Zymomonas mobilis ZMO1540 – FeoA family protein

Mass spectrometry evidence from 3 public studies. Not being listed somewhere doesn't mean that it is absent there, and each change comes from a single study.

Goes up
- Zymomonas mobilis ZM4 cells grown in rich medium with glucose; aerobic vs anaerobic growth, rich medium, growth phase: 3.1x (n=3)
- Zymomonas mobilis ZM4 cells grown in rich medium with glucose; aerobic vs anaerobic growth, rich medium, stationary phase: 2.5x (n=3)
- Zymomonas mobilis ZM4 cells grown in minimal medium with glucose vs Zymomonas mobilis ZM4 cells grown in rich medium with glucose; minimal vs rich medium, anaerobic, growth phase: 2.2x (n=3)
- Zymomonas mobilis ZM4 cells grown in minimal medium with glucose vs Zymomonas mobilis ZM4 cells grown in rich medium with glucose; minimal vs rich medium, anaerobic, stationary phase: 2.4x (n=3)
- anaerobic minimal-medium cultures of Zymomonas mobilis ZM4 grown on glucose; ammonium-limited shift to N2 fixation (1 h) vs ammonium-replete control at 1 h: 2.4x (n=2)
- anaerobic minimal-medium cultures of Zymomonas mobilis ZM4 grown on glucose; 6 h vs first sample during ammonium-limited shift to N2 fixation: 4.8x (n=3)
- Zymomonas mobilis ZM4 cultures grown anaerobically; 25% hydrolysate vs minimal medium: 3.3x (n=3)
- Zymomonas mobilis ZM4 cultures grown anaerobically; 50% hydrolysate vs minimal medium: 8x (n=3)
- Zymomonas mobilis ZM4 cultures grown anaerobically; 100% hydrolysate vs minimal medium: 8.7x (n=3)

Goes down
- Zymomonas mobilis ZM4 cultures grown anaerobically; 0.15 M isobutanol vs untreated minimal medium: 1.8x (n=4)